Equus caballus ARGLU1 Arginine and glutamate rich 1

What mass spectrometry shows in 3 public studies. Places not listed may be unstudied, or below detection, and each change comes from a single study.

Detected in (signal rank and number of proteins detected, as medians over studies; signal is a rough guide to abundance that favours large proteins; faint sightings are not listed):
- common digital extensor tendon; #480 of 3800 (1 study)
- articular cartilage; #700 of 3000 (1 study)
- superficial digital flexor tendon; #970 of 4600 (1 study)
- endometrium; #1100 of 2000 (1 study)

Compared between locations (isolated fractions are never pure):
- Equus caballus | deep digital flexor tendon vs common digital extensor tendon | 1.9× lower (n=19)
- Equus caballus | superficial digital flexor tendon vs common digital extensor tendon | 2.6× lower (n=19)